Drosophila melanogaster anon-EST:fe1H12 LD31969p

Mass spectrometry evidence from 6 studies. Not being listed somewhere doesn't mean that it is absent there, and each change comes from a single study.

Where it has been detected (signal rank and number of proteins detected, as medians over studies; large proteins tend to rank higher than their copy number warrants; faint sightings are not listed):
testis; rank 1200 of 5700 (1 study)
head; rank 2400 of 5100 (2 studies, 2300 to 2600)
prepupa; rank 3400 of 6900 (1 study)
larva; rank 3400 of 5000 (1 study)

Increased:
dissected guts of adult male Drosophila melanogaster | P. entomophila infection (16 h) vs uninfected | 1.6× (n=5)
dissected guts of adult female Drosophila melanogaster | P. entomophila infection (16 h) vs uninfected | 2.2× (n=5)

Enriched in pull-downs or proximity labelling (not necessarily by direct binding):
anti-GFP pull-downs from Drosophila S2 cells vs anti-GFP pull-downs from Drosophila S2 cells expressing GFP | detour:GFP pull-down vs GFP alone | quantified only in detour:GFP (n=3)